Title: Small-molecule composition of resting whole blood from healthy young men, sampled as dried blood spots (HILIC panel)

Healthy, physically active men aged 18 to 35 provided a fingertip blood drop at rest, before an incremental cycle test. The drop was collected on a volumetric microsampling tip and dried. Polar metabolites were quantified by targeted hydrophilic-interaction LC-MS against isotope-labelled internal standards. The dried spot is whole blood, so red-cell constituents are measured together with plasma solutes.

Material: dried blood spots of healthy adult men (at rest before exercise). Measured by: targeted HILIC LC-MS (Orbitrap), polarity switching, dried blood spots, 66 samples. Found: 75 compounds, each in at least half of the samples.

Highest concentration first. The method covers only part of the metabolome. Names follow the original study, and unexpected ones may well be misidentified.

1. Urea
2. Glucose
3. 3-Hydroxybutyric acid
4. Lactic acid
5. Alanine
6. Creatine
7. Citric acid
8. Glutamine
9. Glutathione disulfide
10. Glycine
11. Proline
12. Glutamic acid
13. Leucine
14. Threonine
15. Histidine
16. Phosphocholine
17. Ornithine
18. Pyruvic acid
19. Isoleucine
20. Phenylalanine
21. AMP
22. Creatinine
23. GABA
24. 1-Methylhydantoin
25. Asparagine
26. 2-Hydroxybutyric acid
27. Inositol
28. Carnitine
29. Nicotinamide
30. Mannitol
31. Spermidine
32. Cysteic acid
33. NAD+
34. CAR 2:0
35. Oxalic acid
36. Homoserine
37. Pseudouridine
38. N-Acetylputrescine
39. NADP+
40. UMP
41. Guanidoacetic acid
42. Uridine
43. 4-Hydroxyproline
44. Phosphocreatine
45. Kynurenine
46. Aminoadipic acid
47. Inosine
48. Ophthalmic acid
49. Hypoxanthine
50. 2-Phosphoglyceric acid
51. Glucono-1,5-lactone
52. S-Adenosylmethionine
53. N4-Acetylcytidine
54. Xanthine
55. 5'-Methylthioadenosine
56. Arabinose
57. Cadaverine
58. Glycerophosphocholine
59. Guanine
60. Lactose
61. Carbamoylaspartic acid
62. Mevalonic acid
63. Rhamnose
64. Pantothenic acid
65. Adenine
66. CAR 4:0
67. Nicotinic acid adenine dinucleotide
68. Argininosuccinic acid
69. CAR 5:0
70. Cytidine
71. CAR 5:0;O
72. Cytosine
73. CAR 4:1;O2
74. Uracil
75. CAR 4:0;O

The most abundant compounds are urea and glucose, then 3-hydroxybutyrate, lactate, alanine and creatine, with citrate and glutamine close behind.